A0A3Q2U989 Uncharacterized protein in Gallus gallus

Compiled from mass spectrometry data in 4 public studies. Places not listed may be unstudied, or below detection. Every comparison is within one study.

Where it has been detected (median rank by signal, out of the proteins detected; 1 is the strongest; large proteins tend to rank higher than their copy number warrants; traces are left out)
midbrain; no. 1600 of 5800 (1 study)
chondrogenic micromass culture; no. 2200 of 5900 (1 study)
bursa of Fabricius (Gallus gallus with Reticuloendotheliosis virus); no. 3200 of 5600 (1 study)

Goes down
chondrogenic micromass cultures from chicken embryonic limb bud chondroprogenitor cells | day 15 vs day 1 of chondrogenic culture | 1.7× (n=3)
chondrogenic micromass cultures from chicken embryonic limb bud chondroprogenitor cells | day 6 vs day 1 of chondrogenic culture | 2× (n=3)

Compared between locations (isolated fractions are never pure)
Gallus gallus embryo cells | migrasomes (collagen) vs cell body | 1.7× lower (n=3)
Gallus gallus embryo cells | migrasomes (trypsin) vs cell body | 2.4× lower (n=2)